SAOUHSC_02597 PTS system component, putative, Staphylococcus aureus [Q2FVU4]

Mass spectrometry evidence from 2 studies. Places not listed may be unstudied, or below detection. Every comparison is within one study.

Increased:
monensin-resistant mutant 1 vs susceptible parent strain [Staphylococcus aureus USA300 JE2 strains grown in Mueller-Hinton broth]: 1.9x (n=2)
monensin-resistant mutant 2 vs susceptible parent strain [Staphylococcus aureus USA300 JE2 strains grown in Mueller-Hinton broth]: 3.1x (n=2)
monensin-resistant mutant 4 vs susceptible parent strain [Staphylococcus aureus USA300 JE2 strains grown in Mueller-Hinton broth]: 1.4x (n=2)
3.13 µM I16 vs DMSO, exponential phase [Staphylococcus aureus NCTC 8325 cultures in exponential growth phase]: 1.6x (n=3)